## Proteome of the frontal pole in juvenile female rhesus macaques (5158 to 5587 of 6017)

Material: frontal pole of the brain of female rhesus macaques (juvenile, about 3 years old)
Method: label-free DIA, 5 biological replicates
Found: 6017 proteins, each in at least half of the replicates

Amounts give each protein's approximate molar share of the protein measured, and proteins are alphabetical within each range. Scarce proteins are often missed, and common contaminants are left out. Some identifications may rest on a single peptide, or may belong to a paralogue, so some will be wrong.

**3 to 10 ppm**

| id | accession | description |
| --- | --- | --- |
| A0A1D5Q0L6 | A0A1D5Q0L6 |  |
| A0A1D5Q0U4 | A0A1D5Q0U4 |  |
| A0A1D5Q686 | A0A1D5Q686 |  |
| A0A1D5Q7F5 | A0A1D5Q7F5 |  |
| A0A1D5Q7G4 | A0A1D5Q7G4 |  |
| A0A1D5Q9F8 | A0A1D5Q9F8 |  |
| A0A1D5QBJ8 | A0A1D5QBJ8 |  |
| A0A1D5QCF9 | A0A1D5QCF9 |  |
| A0A1D5QEQ1 | A0A1D5QEQ1 |  |
| A0A1D5QFS3 | A0A1D5QFS3 |  |
| A0A1D5QHF6 | A0A1D5QHF6 |  |
| A0A1D5QJ95 | A0A1D5QJ95 |  |
| A0A1D5QL73 | A0A1D5QL73 |  |
| A0A1D5QM58 | A0A1D5QM58 |  |
| A0A1D5QM85 | A0A1D5QM85 |  |
| A0A1D5QN10 | A0A1D5QN10 |  |
| A0A1D5QP03 | A0A1D5QP03 |  |
| A0A1D5QPM1 | A0A1D5QPM1 |  |
| A0A1D5QQI5 | A0A1D5QQI5 |  |
| A0A1D5QSP8 | A0A1D5QSP8 |  |
| A0A1D5QVC3 | A0A1D5QVC3 |  |
| A0A1D5QVV4 | A0A1D5QVV4 |  |
| A0A1D5QWA3 | A0A1D5QWA3 |  |
| A0A1D5QWW6 | A0A1D5QWW6 |  |
| A0A1D5R216 | A0A1D5R216 |  |
| A0A1D5R394 | A0A1D5R394 | Large ribosomal subunit protein bL27m |
| A0A1D5R603 | A0A1D5R603 |  |
| A0A1D5R9A7 | A0A1D5R9A7 |  |
| A0A1D5RAD9 | A0A1D5RAD9 |  |
| A0A1D5RAX2 | A0A1D5RAX2 |  |
| A0A1D5RBI2 | A0A1D5RBI2 |  |
| A0A1D5RE25 | A0A1D5RE25 |  |
| A0A1D5RJ86 | A0A1D5RJ86 |  |
| A0A1D5RKP9 | A0A1D5RKP9 |  |
| ABCA3 | F6QGN7 | ATP binding cassette subfamily A member 3 |
| ACAD11 | F7DF58 | Acyl-CoA dehydrogenase family member 11 |
| ACSM5 | H9FWC3 | medium-chain acyl-CoA ligase |
| AGFG2 | A0A1D5QWW0 | ArfGAP with FG repeats 2 |
| ALKBH4 | F7GYC6 | AlkB homolog 4, lysine demethylase |
| AMOT | F6WTL5 | Angiomotin |
| ANKRD29 | F6WGY8 | Ankyrin repeat domain 29 |
| ANO8 | H9FHX8 | Anoctamin |
| APOBEC2 | F7H6K4 | mRNA(cytosine(6666)) deaminase |
| ARNT2 | A0A1D5Q695 | Aryl hydrocarbon receptor nuclear translocator 2 |
| ATG12 | H9FML9 | Ubiquitin-like protein ATG12 |
| ATG2B | F6PWT8 | Autophagy related 2B |
| ATRNL1 | F7FWX9 | Attractin like 1 |
| ATRX | F6UJ05 | Transcriptional regulator ATRX |
| ATXN1 | F7H1M4 | Ataxin 1 |
| BAG3 | F6R2V4 | BAG family molecular chaperone regulator 3 |
| BCL2L1 | F6UKR4 | Bcl-2-like protein 1 |
| BLTP3A | A0A1D5Q6J6 | Bridge-like lipid transfer protein family member 3A |
| BORCS6 | F6U3R2 | Uncharacterized protein |
| C12H2orf88 | F7FC58 | Small membrane A-kinase anchor protein |
| C17orf100 | H9F2C0 | Uncharacterized protein C17orf100 |
| CC2D1B | F7CZL5 | Coiled-coil and C2 domain-containing protein 1B |
| CCDC115 | F7A529 | Vacuolar ATPase assembly protein VMA22 |
| CDC16 | F6SWK5 | Cell division cycle 16 |
| CDK5R1 | F6Y8D3 | Cyclin-dependent kinase 5 activator |
| CHAMP1 | G7NJP8 | Chromosome alignment-maintaining phosphoprotein 1 |
| CHCHD1 | F6Q8D5 | Coiled-coil-helix-coiled-coil-helix domain containing 1 |
| CHCHD5 | H9G0N5 | Coiled-coil-helix-coiled-coil-helix domain containing 5 |
| CKAP4 | I0FNS0 | Cytoskeleton-associated protein 4 |
| CLEC3B | F6T0W5 | C-type lectin domain family 3 member B |
| CRABP2 | F7AFL8 | Cellular retinoic acid-binding protein 2 |
| CREG2 | F7H959 | Cellular repressor of E1A stimulateds 2 |
| CTSF | F7HER0 | Cathepsin F |
| CTU2 | A0A1D5QB31 | Cytoplasmic tRNA 2-thiolation protein 2 |
| DACT3 | H9FQC1 | Dapper homolog 3 |
| DAPK3 | A0A1D5QUH7 | non-specific serine/threonine protein kinase |
| DENND11 | A0A1D5R6T0 | DENN domain-containing protein 11 |
| DNAJB14 | H9EUC0 | DnaJ homolog subfamily B member 14 |
| DNAJC13 | F7FVF1 | DnaJ heat shock protein family (Hsp40) member C13 |
| DTNB | F6VP92 | Dystrobrevin |
| EDC3 | F7GKJ5 | Enhancer of mRNA-decapping protein 3 |
| EDNRB | A0A1D5QTY3 | Endothelin receptor type B |
| EEF1AKMT4 | F6U0L7 | EEF1AKMT4-ECE2 readthrough transcript protein |
| EGK_01830 | G7MF07 | Complement factor H |
| EGK_01901 | G7MF68 | Tyrosine-protein kinase |
| EGK_02151 | G7MFR9 | ATP-binding cassette sub-family B member 10, mitochondrial |
| EGK_05097 | G7N9H7 | Vitellogenin domain-containing protein |
| EGK_05656 | G7NAV8 | Sulfotransferase |
| EGK_05753 | G7NB30 | CLIP-associating protein 1 |
| EGK_06629 | G7NE74 | Nuclear pore complex protein Nup98-Nup96 |
| EGK_07447 | G7NEK0 | Protein EHM2 |
| EGK_08216 | G7NIT7 | Zinc phosphodiesterase ELAC protein 2 |
| EGK_08271 | G7NJ31 | Smith-Magenis syndrome chromosomal region candidate gene 8 protein |
| EGK_11687 | G7MIR6 | Elongator complex protein 6 |
| EGK_13748 | G7MLF4 | Large ribosomal subunit protein bL32m |
| EGK_13890 | G7MLR9 | D-ribitol-5-phosphate cytidylyltransferase |
| EGK_13949 | G7MLX0 | Lanosterol 14-alpha demethylase |
| EGK_17574 | G7MXS7 | HECT-type E3 ubiquitin transferase |
| EGK_17576 | G7MXS8 | Cytosolic iron-sulfur assembly component 2A |
| EGK_18054 | G7MX65 | Importin N-terminal domain-containing protein |
| EGK_19744 | G7N273 | J domain-containing protein |
| ELFN1 | F7FK41 | Extracellular leucine rich repeat and fibronectin type III domain containing 1 |
| EPN2 | I0FG60 | Epsin-2 isoform a |
| EPS15 | F7HFU6 | Epidermal growth factor receptor pathway substrate 15 |
| EPS8L2 | A0A1D5R0H5 | Epidermal growth factor receptor kinase substrate 8-like protein 2 |
| ERAP1 | A0A1D5Q8U0 | Aminopeptidase |
| F6X8Z0 | F6X8Z0 |  |
| F7BNM4 | F7BNM4 |  |
| F7ESS2 | F7ESS2 |  |
| F7HDP8 | F7HDP8 |  |
| FADD | G7NBN7 | FAS-associated death domain protein |
| FAM107A | F7HJ98 | Actin-associated protein FAM107A |
| FBXO44 | F7BAM9 | F-box protein 44 |
| FGF2 | F6SXE2 | Fibroblast growth factor |
| FGFR1 | F7A4T4 | Fibroblast growth factor receptor |
| FHIP2B | F7HP59 | FHF complex subunit HOOK interacting protein 2B |
| FKBP15 | A0A1D5R3B5 | peptidylprolyl isomerase |
| FLJ44606 | H9EWU2 | Glutaredoxin-like protein |
| GABRD | F6QDC4 | Gamma-aminobutyric acid receptor subunit delta |
| GEMIN5 | F7HTP5 | Gem-associated protein 5 |
| GGA2 | A0A1D5R5Y9 | Golgi associated, gamma adaptin ear containing, ARF binding protein 2 |
| GGT1 | H9H2T4 | Gamma-glutamyltransferase 1 |
| GLMN | F6ST95 | Glomulin, FKBP associated protein |
| GLRX2 | F7FML4 | Glutaredoxin-2, mitochondrial |
| GPC6 | A0A1D5Q5G4 | Glypican 6 |
| H9EP75 | H9EP75 |  |
| H9FXN8 | H9FXN8 |  |
| HACL1 | A0A1D5R682 | 2-hydroxyacyl-CoA lyase 1 |
| HECTD1 | H9FSK0 | E3 ubiquitin-protein ligase |
| HHATL | A0A1D5QWP5 | Coiled-coil domain containing 13 |
| HHIPL2 | F7AZK3 | HHIP like 2 |
| HOOK1 | F7A7W9 | Hook microtubule tethering protein 1 |
| INPP5J | F6QC29 | Phosphatidylinositol 4,5-bisphosphate 5-phosphatase A |
| ITIH2 | F7A9T8 | Inter-alpha-trypsin inhibitor heavy chain 2 |
| KCNH1 | G7MEN1 | Potassium voltage-gated channel subfamily H member 1 isoform 1 |
| KIF21B | A0A1D5Q3G6 | Kinesin family member 21B |
| LEMD3 | H9FS87 | Inner nuclear membrane protein Man1 |
| LRRN1 | F6R6D9 | Leucine rich repeat neuronal 1 |
| LUC7L3 | A0A1D5R0D5 | Luc7-like protein |
| LURAP1 | F6VDA3 | Leucine rich adaptor protein 1 |
| MAD2L1BP | A0A1D5RHS7 | MAD2L1 binding protein |
| MAP3K7 | F7GDY4 | Mitogen-activated protein kinase kinase kinase 7 |
| MEGF10 | F6ZB61 | Multiple epidermal growth factor-like domains protein 10 |
| MGMT | F7B443 | Methylated-DNA--protein-cysteine methyltransferase |
| MIGA1 | F7H243 | Mitoguardin 1 |
| MINDY1 | A0A1D5RHP1 | Ubiquitin carboxyl-terminal hydrolase |
| MON1B | A0A1D5Q1M5 | Vacuolar fusion protein MON1 homolog |
| MPDZ | A0A1D5Q522 | Multiple PDZ domain protein |
| MRPS30 | F7FT74 | Mitochondrial ribosomal protein S30 |
| MRPS6 | H9FYL5 | Small ribosomal subunit protein bS6m |
| MTRF1L | H9FW31 | Peptide chain release factor 1-like, mitochondrial |
| MUL1 | F7EZL0 | Mitochondrial ubiquitin ligase activator of NFKB 1 |
| MYCBP | A0A1D5QVN5 | MYC binding protein |
| MYL2 | A0A1D5RDY5 | Myosin light chain 2 |
| MZT1 | G7NJF0 | Mitotic-spindle organizing protein 1 |
| NAA25 | F6QVJ9 | N-alpha-acetyltransferase 25, NatB auxiliary subunit |
| NAAA | F6V4H4 | N-acylethanolamine-hydrolyzing acid amidase |
| NCOA5 | F7FXV9 | Nuclear receptor coactivator 5 |
| NRBF2 | A0A1D5QL00 | Nuclear receptor binding factor 2 |
| NRDC | F6SU84 | Nardilysin convertase |
| NRIP2 | A0A1D5RGW8 | Nuclear receptor interacting protein 2 |
| NUP153 | A0A1D5R0K3 | Nuclear pore complex protein Nup153 |
| NUP155 | A0A1D5QL31 | Nuclear pore complex protein Nup155 |
| NUP205 | A0A1D5Q852 | Nucleoporin 205 |
| NUP214 | H9EWA1 | Nuclear pore complex protein Nup214 |
| OPHN1 | A0A1D5R6C3 | Oligophrenin-1 |
| OSBPL9 | F6R3Q2 | Oxysterol-binding protein |
| OTUD7A | F6TBS3 | ubiquitinyl hydrolase 1 |
| PAPLN | F6WT50 | Papilin |
| PARG | F7A0G4 | poly(ADP-ribose) glycohydrolase |
| PGAM2 | G7MLE5 | Phosphoglycerate mutase |
| PIP5K1B | F7BTD9 | Phosphatidylinositol-4-phosphate 5-kinase type 1 beta |
| PKHD1 | F6PQW5 | Fibrocystin |
| PLXND1 | H9F742 | Plexin-D1 |
| PNMAL1 | H9FWL9 | PNMA-like protein 1 isoform a |
| POGLUT1 | F7GYD9 | Protein O-glucosyltransferase 1 |
| POLDIP3 | A0A1D5Q073 | Polymerase delta-interacting protein 3 |
| POLR2A | A0A1D5RJ13 | DNA-directed RNA polymerase subunit |
| PRKAG2 | A0A1D5R5V9 | Protein kinase AMP-activated non-catalytic subunit gamma 2 |
| PRPF31 | F6X6X6 | U4/U6 small nuclear ribonucleoprotein Prp31 |
| PSMD10 | A0A1D5QZ92 | 26S proteasome non-ATPase regulatory subunit 10 |
| PSMG1 | F6TGK5 | Proteasome assembly chaperone 1 |
| PTK7 | F7G3Z5 | Inactive tyrosine-protein kinase 7 |
| PTPRF | A0A1D5REK9 | Receptor-type tyrosine-protein phosphatase F |
| PTPRK | A0A1D5Q8K7 | Receptor-type tyrosine-protein phosphatase kappa |
| PTPRT | F7GRQ7 | protein-tyrosine-phosphatase |
| QTRT1 | H9EUR1 | Queuine tRNA-ribosyltransferase catalytic subunit 1 |
| R3HDM1 | A0A1D5Q8J1 | R3H domain containing 1 |
| RAPGEF1 | F7HBI2 | CRK SH3-binding GNRP |
| REEP6 | I0FWF5 | Receptor expression-enhancing protein |
| RETSAT | F6R9J4 | All-trans-retinol 13,14-reductase |
| RIPOR1 | A0A1D5QNY0 | Rho family-interacting cell polarization regulator 1 |
| ROBO1 | F7C6B8 | Roundabout guidance receptor 1 |
| RPAP3 | F6QTD8 | RNA polymerase II-associated protein 3 |
| RRBP1 | F6TEB4 | Ribosome-binding protein 1 |
| RWDD4 | A0A1D5QC45 | RWD domain containing 4 |
| SCAF4 | A0A1D5Q668 | SR-related CTD associated factor 4 |
| SCFD2 | F7H4G0 | Sec1 family domain containing 2 |
| SDCBP | A0A1D5RHP0 | Syndecan binding protein |
| SENP8 | H9F4M4 | Sentrin-specific protease 8 |
| SGSM3 | G7N3X5 | Small G protein signaling modulator 3 |
| SLC23A2 | H9EQ33 | Solute carrier family 23 member 2 |
| SLC25A42 | F7CMR8 | Mitochondrial coenzyme A transporter SLC25A42 |
| SMARCA5 | F6Q1Z2 | SWI/SNF related, matrix associated, actin dependent regulator of chromatin, subfamily a, member 5 |
| SRPRA | F6ZRH2 | Signal recognition particle receptor subunit alpha |
| SSBP4 | F7H6D9 | Single-stranded DNA-binding protein 4 isoform a |
| SSH2 | A0A1D5QIC3 | protein-serine/threonine phosphatase |
| STARD10 | A0A1D5RCW9 | StAR related lipid transfer domain containing 10 |
| STK25 | A0A1D5Q1Q1 | non-specific serine/threonine protein kinase |
| STYXL1 | A0A1D5QCI8 | Serine/threonine/tyrosine interacting like 1 |
| TACC2 | F7HA54 | Transforming acidic coiled-coil containing protein 2 |
| TBC1D22B | G7MP72 | TBC1 domain family member 22B |
| TCEAL7 | G7NSU6 | Transcription elongation factor A like 7 |
| TFB1M | F6VAH2 | rRNA adenine N(6)-methyltransferase |
| TIAM1 | A0A1D5Q8B9 | TIAM Rac1 associated GEF 1 |
| TLE3 | A0A1D5Q5C6 | TLE family member 3, transcriptional corepressor |
| TMEFF1 | H9G161 | Tomoregulin-1 |
| TMEM100 | F6W2N1 | Transmembrane protein 100 |
| TMEM258 | F7H3Z8 | Dolichyl-diphosphooligosaccharide-protein glycosyltransferase subunit TMEM258 |
| TNFAIP8L3 | F7D0A7 | TNF alpha induced protein 8 like 3 |
| TNK2 | F6SXS7 | Activated CDC42 kinase 1 |
| TPGS1 | A0A1D5QZB4 | Tubulin polyglutamylase complex subunit 1 |
| TPMT | F6TPF9 | Thiopurine S-methyltransferase |
| TRAPPC14 | F7HJL4 | Trafficking protein particle complex subunit 14 |
| TRAPPC2 | F6Z6G0 | Trafficking protein particle complex subunit 2 |
| TSPAN14 | A0A1D5Q314 | Tetraspanin |
| UBAC1 | F7C939 | UBA domain containing 1 |
| UBE3B | G7N5F2 | Ubiquitin-protein ligase E3B |
| UBL7 | H9G108 | Ubiquitin-like protein 7 |
| UEVLD | A0A1D5QFP8 | UEV and lactate/malate dehyrogenase domains |
| UPF2 | F7HDY5 | UPF2 regulator of nonsense mediated mRNA decay |
| USP12 | A0A1D5QHN7 | ubiquitinyl hydrolase 1 |
| USP25 | A0A1D5Q7L5 | Ubiquitin carboxyl-terminal hydrolase 25 |
| USP4 | G7MIM7 | Ubiquitin carboxyl-terminal hydrolase |
| VARS2 | H9EWP0 | Valine--tRNA ligase, mitochondrial |
| VPS37B | A0A1D5QWC6 | VPS37B subunit of ESCRT-I |
| WDR18 | F6QFH9 | WD repeat-containing protein 18 |
| YY1 | A0A1D5R1Y3 | YY1 transcription factor |
| ZNF483 | A0A1D5RKV2 | Zinc finger protein 483 |
| ZW10 | F7GVG6 | Centromere/kinetochore protein zw10 homolog |
| ZZEF1 | A0A1D5QC42 | Zinc finger ZZ-type and EF-hand domain containing 1 |

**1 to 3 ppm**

| gene or accession | accession | protein name |
| --- | --- | --- |
| A0A1D5Q2V2 | A0A1D5Q2V2 |  |
| A0A1D5Q4Y0 | A0A1D5Q4Y0 |  |
| A0A1D5Q845 | A0A1D5Q845 |  |
| A0A1D5Q9H8 | A0A1D5Q9H8 |  |
| A0A1D5QAG2 | A0A1D5QAG2 |  |
| A0A1D5QC93 | A0A1D5QC93 |  |
| A0A1D5QHZ2 | A0A1D5QHZ2 |  |
| A0A1D5QIC6 | A0A1D5QIC6 |  |
| A0A1D5QIQ3 | A0A1D5QIQ3 |  |
| A0A1D5QJ79 | A0A1D5QJ79 |  |
| A0A1D5QQV1 | A0A1D5QQV1 |  |
| A0A1D5QY08 | A0A1D5QY08 |  |
| A0A1D5QZC0 | A0A1D5QZC0 |  |
| A0A1D5R1P4 | A0A1D5R1P4 |  |
| A0A1D5R4V0 | A0A1D5R4V0 |  |
| A0A1D5R8P4 | A0A1D5R8P4 |  |
| A0A1D5RAI3 | A0A1D5RAI3 |  |
| A0A1D5RAZ4 | A0A1D5RAZ4 |  |
| A0A1D5RC87 | A0A1D5RC87 | TXLNGX |
| A0A1D5RJU1 | A0A1D5RJU1 |  |
| A0A1D5RKB6 | A0A1D5RKB6 |  |
| A0A1D5RKQ4 | A0A1D5RKQ4 |  |
| ABCF2 | F7H1X2 | ATP binding cassette subfamily F member 2 |
| ABHD13 | A0A1D5Q9W1 | Protein ABHD13 |
| ACP6 | F6PJQ1 | Lysophosphatidic acid phosphatase type 6 |
| ADNP | F7H2B6 | Activity-dependent neuroprotector homeobox protein |
| AFG1L | F6UMY7 | AFG1-like ATPase |
| AFM | F7HAH7 | Afamin |
| ANKIB1 | F6ULZ1 | Ankyrin repeat and IBR domain-containing protein 1 |
| ANKRD17 | H9F9N0 | Ankyrin repeat domain-containing protein 17 |
| ANPEP | F6VKN1 | Aminopeptidase |
| AP4S1 | A0A1D5QTQ6 | AP complex subunit sigma |
| ARHGEF17 | F7DFN9 | Rho guanine nucleotide exchange factor 17 |
| B3GLCT | A0A1D5QQ31 | Beta-1,3-glucosyltransferase |
| B4GALNT1 | F6R9K4 | Beta-1,4 N-acetylgalactosaminyltransferase |
| BIRC6 | F7HH34 | Dual E2 ubiquitin-conjugating enzyme/E3 ubiquitin-protein ligase BIRC6 |
| BTBD2 | H9FBH5 | BTB/POZ domain-containing protein 2 |
| C1orf212 | H9ENZ6 | Small integral membrane protein 12 |
| CCDC85A | A0A1D5QUR1 | Coiled-coil domain containing 85A |
| CDC73 | F7AJ74 | Parafibromin |
| CLCN7 | F7FFB3 | Chloride channel protein |
| CLIP4 | F6PWE2 | CAP-Gly domain containing linker protein family member 4 |
| CMTR1 | F6VQ68 | Cap-specific mRNA (nucleoside-2'-O-)-methyltransferase 1 |
| CNOT4 | F7FT58 | CCR4-NOT transcription complex subunit 4 |
| CRH | F7E8Q2 | Corticoliberin |
| CTH | A0A1D5QLN0 | Cystathionine gamma-lyase |
| DAPK1 | A0A1D5RJR8 | Death-associated protein kinase 1 |
| DCAF6 | F7D984 | DDB1- and CUL4-associated factor 6 |
| DENND5B | F7DNY8 | DENN domain containing 5B |
| DERA | A0A1D5QS14 | Deoxyribose-phosphate aldolase |
| DHX29 | F7D9X5 | ATP-dependent RNA helicase DHX29 |
| DOCK7 | F6X070 | Dedicator of cytokinesis 7 |
| DOP1B | F6RG65 | DOP1 leucine zipper like protein B |
| DPH2 | G7MGM0 | 2-(3-amino-3-carboxypropyl)histidine synthase subunit 2 |
| DPM3 | F6R3K4 | Dolichol-phosphate mannosyltransferase subunit 3 |
| DUSP22 | F7A8S7 | JNK pathway associated phosphatase |
| EEPD1 | F7G8W8 | Endonuclease/exonuclease/phosphatase family domain-containing protein 1 |
| EGK_01969 | G7MFC2 | eEF1A lysine and N-terminal methyltransferase |
| EGK_03188 | G7N4E1 | Selenoprotein O |
| EGK_03492 | G7N6M1 | GGA-binding partner |
| EGK_04183 | G7N5H0 | Protein phosphatase |
| EGK_06647 | G7NE91 | Phosphatidylinositol 3,4,5-trisphosphate 5-phosphatase 2 |
| EGK_07271 | G7NFI6 | EF-hand domain-containing protein |
| EGK_10180 | G7NLB9 | Deoxyribonuclease-2-alpha |
| EGK_10297 | G7NMR2 | DET1- and DDB1-associated protein 1 |
| EGK_10298 | G7NMR3 | Anoctamin |
| EGK_12180 | G7MK60 | Sushi domain containing 5 |
| EGK_12249 | F7FVX1 | NCBP2 antisense 2 (head to head) |
| EGK_12791 | G7NPB8 | Carboxylic ester hydrolase |
| EGK_14957 | G7MPG3 | Adenosine 3'-phospho 5'-phosphosulfate transporter 1 |
| EGK_18262 | G7MY88 | C2 domain-containing protein |
| EIF4ENIF1 | F6QCI4 | Eukaryotic translation initiation factor 4E nuclear import factor 1 |
| F2 | A0N064 | Prothrombin |
| F6RD69 | F6RD69 |  |
| F6S1W0 | F6S1W0 | Protocadherin gamma-C5 |
| F6TKK7 | F6TKK7 |  |
| F6VJV3 | F6VJV3 |  |
| F6WZE8 | F6WZE8 |  |
| F6YRQ7 | F6YRQ7 |  |
| F6YS32 | F6YS32 |  |
| F6Z9D7 | F6Z9D7 |  |
| F7ACM0 | F7ACM0 |  |
| F7ALB7 | F7ALB7 |  |
| F7B665 | F7B665 |  |
| F7BC73 | F7BC73 | 15-oxoprostaglandin 13-reductase |
| F7F708 | F7F708 |  |
| F7FKQ9 | F7FKQ9 |  |
| F7FRI0 | F7FRI0 |  |
| F7FZR5 | F7FZR5 |  |
| FAM234A | I0FGW2 | Protein FAM234A |
| FBXL8 | F6WWI3 | F-box/LRR-repeat protein 8 |
| FBXO31 | H9ZDM5 | F-box only protein 31 |
| FBXO42 | F7ETH8 | F-box protein 42 |
| FCSK | F7EJR2 | L-fucose kinase |
| FKBP9 | A0A1D5QGK8 | peptidylprolyl isomerase |
| FUNDC1 | F7E3C0 | FUN14 domain containing 1 |
| GAB1 | F6Q209 | GRB2 associated binding protein 1 |
| GANC | F7G954 | Glucosidase alpha, neutral C |
| GDAP2 | G7MG01 | Ganglioside-induced differentiation-associated protein 2 |
| GLDC | F6PUG5 | Glycine cleavage system P protein |
| GOLGA4 | A0A1D5QQ69 | Golgin A4 |
| GOLT1B | A0A1D5R1M2 | Golgi transport 1B |
| GPRASP2 | F6RAD9 | G-protein coupled receptor-associated sorting protein 2 |
| GRAMD2B | A0A1D5QWN4 | GRAM domain containing 2B |
| H9EM80 | H9EM80 |  |
| H9H523 | H9H523 | Ig-like domain-containing protein |
| HECA | H9F7U0 | Headcase protein homolog |
| HEXD | F6QNP6 | Hexosaminidase D |
| IKBKB | F6SHB2 | Inhibitor of nuclear factor kappa B kinase subunit beta |
| IRF2BP2 | H9Z8K7 | Interferon regulatory factor 2 binding protein 2 |
| ITGA9 | F6T4B4 | Integrin alpha-9 |
| ITGB2 | F6QYS6 | Integrin beta |
| KCNIP2 | F6QI25 | Potassium voltage-gated channel interacting protein 2 |
| KCNQ5 | F6Q5P1 | Potassium voltage-gated channel subfamily Q member 5 |
| KIAA0100 | A0A1D5Q1M8 | KIAA0100 |
| KIAA1109 | H9G0L4 | Fragile site-associated protein |
| KIAA1191 | A0A1D5QAK4 | Putative monooxygenase p33MONOX |
| LDAH | F6ZP20 | Lipid droplet-associated hydrolase |
| LIPA | F7EC56 | Lipase |
| LOC711939 | H9H3V7 | Contactin-associated protein-like 3 |
| LOC722485 | F7GQJ7 | Aldo-keto reductase family 1 member C8 |
| MAGED2 | F7E9N0 | MAGE family member D2 |
| MAN2A2 | G7MVZ0 | Alpha-mannosidase |
| MFGE8 | A0A1D5QLJ5 | Milk fat globule EGF and factor V/VIII domain containing |
| MIB1 | H9FBN5 | E3 ubiquitin-protein ligase MIB1 |
| MIGA2 | F7HSG8 | Mitoguardin 2 |
| MIOS | A0A1D5QIT7 | GATOR2 complex protein MIOS |
| MRC2 | A0A1D5QNM9 | C-type mannose receptor 2 |
| MZT2B | F7FMB4 | Mitotic spindle organizing protein 2B |
| NAA20 | G7N327 | N-alpha-acetyltransferase 20 |
| NEK7 | A0A1D5QLT8 | NEK6-subfamily protein kinase |
| NEU1 | F7EZS0 | Sialidase-1 |
| NGB | H9ETU8 | Neuroglobin |
| NKIRAS2 | F7BYD9 | NF-kappa-B inhibitor-interacting Ras-like protein 2 |
| OS9 | A0A1D5R2E5 | Endoplasmic reticulum lectin |
| OSBPL11 | F7H2Z4 | Oxysterol-binding protein |
| OXT | F7AXI7 | Oxytocin-neurophysin 1 |
| PALM3 | F7FV52 | Paralemmin 3 |
| PGPEP1 | F7GUB6 | Pyroglutamyl-peptidase I |
| PGS1 | F7HSB2 | CDP-diacylglycerol--glycerol-3-phosphate 3-phosphatidyltransferase |
| PHACTR2 | F7GEF5 | Phosphatase and actin regulator |
| PHYKPL | A0A1D5QDS9 | 5-phosphohydroxy-L-lysine phospho-lyase |
| PIGU | F6UA73 | Phosphatidylinositol glycan anchor biosynthesis class U |
| PKLR | F7FI39 | Pyruvate kinase |
| POLRMT | I2CX83 | DNA-directed RNA polymerase |
| PRMT7 | F6WWN3 | Protein arginine N-methyltransferase |
| PSMB9 | F6UNF6 | Proteasome subunit beta |
| PSMG3 | F7H394 | Proteasome assembly chaperone 3 |
| PTGS1 | A0A1D5Q8P3 | Prostaglandin G/H synthase 1 |
| RAB40B | F6TWD4 | small monomeric GTPase |
| RABGAP1L | F7G1K3 | Rab GTPase-activating protein 1-like |
| RBKS | F7BAI3 | Ribokinase |
| RBM12B | G7MZR8 | RNA-binding protein 12B |
| RBM26 | A0A1D5QV86 | RNA-binding protein 26 |
| RGCC | F6PM60 | Regulator of cell cycle |
| RICTOR | F7GUW7 | RPTOR independent companion of MTOR complex 2 |
| RNF40 | F7HL62 | E3 ubiquitin protein ligase |
| RUNDC3B | F7H3W4 | RUN domain-containing protein 3B |
| SATB1 | H9F1R7 | DNA-binding protein SATB1 isoform 1 |
| SERPINF1 | F6ZGR2 | Serpin family F member 1 |
| SH3BP5L | A0A1D5QEF4 | SH3 domain-binding protein 5 |
| SLC25A26 | A0A1D5RK04 | Mitochondrial S-adenosylmethionine carrier protein |
| SLC25A40 | F7H3V4 | Mitochondrial glutathione transporter SLC25A40 |
| SLC2A5 | A0A1D5QWB5 | Solute carrier family 2, facilitated glucose transporter member 5 |
| SLC39A14 | A0A1D5Q778 | Metal cation symporter ZIP14 |
| SLC41A1 | F7HTT7 | Ras-related protein Rab |
| SLC6A9 | A0A1D5QDI0 | Sodium- and chloride-dependent glycine transporter 1 |
| SLC7A2 | F6XEW1 | Cationic amino acid transporter 2 |
| SLITRK4 | F7GI13 | SLIT and NTRK like family member 4 |
| SMARCD1 | F7HTY2 | SWI/SNF related, matrix associated, actin dependent regulator of chromatin, subfamily d, member 1 |
| SMG1 | A0A1D5R8H3 | Serine/threonine-protein kinase SMG1 |
| SMNDC1 | F7CVM3 | Survival of motor neuron-related-splicing factor 30 |
| SNX29 | F6SDQ2 | Sorting nexin 29 |
| SPEG | F7ERP9 | Striated muscle enriched protein kinase |
| STK4 | A0A1D5Q8L4 | Serine/threonine-protein kinase 4 |
| STON2 | F7H5J4 | Stonin-2 |
| STS | A0A1D5R654 | Steroid sulfatase |
| SUN1 | F7HLL7 | Sad1 and UNC84 domain containing 1 |
| SYBU | F6YA32 | Syntabulin |
| TAF15 | A0A1D5Q2Q3 | TATA-box binding protein associated factor 15 |
| TBC1D22A | G7N4D2 | TBC1 domain family member 22A |
| TGFB1I1 | A0A1D5QK16 | Transforming growth factor beta-1-induced transcript 1 protein |
| TIA1 | A0A1D5R335 | TIA1 cytotoxic granule associated RNA binding protein |
| TNFRSF21 | G7MPI5 | Tumor necrosis factor receptor superfamily member 21 |
| TRADD | H9G190 | Tumor necrosis factor receptor type 1-associated DEATH domain protein |
| TRAF3 | A0A1D5RF63 | TNF receptor-associated factor |
| TRMT1 | F6RHQ5 | tRNA (guanine(26)-N(2))-dimethyltransferase |
| UBTD2 | F7EPB7 | Ubiquitin domain containing 2 |
| UFSP2 | A0A1D5R3L3 | Ufm1-specific protease 2 |
| USP22 | H9ENM6 | Ubiquitin carboxyl-terminal hydrolase |
| VAV3 | F7BD31 | Proto-oncogene vav |
| VTN | F6SSW9 | Vitronectin |
| YIPF1 | F7CNA0 | Protein YIPF |
| ZC3H15 | F7H9Q2 | Zinc finger CCCH domain-containing protein 15 |
| ZNF579 | I2CWJ1 | Zinc finger protein 579 |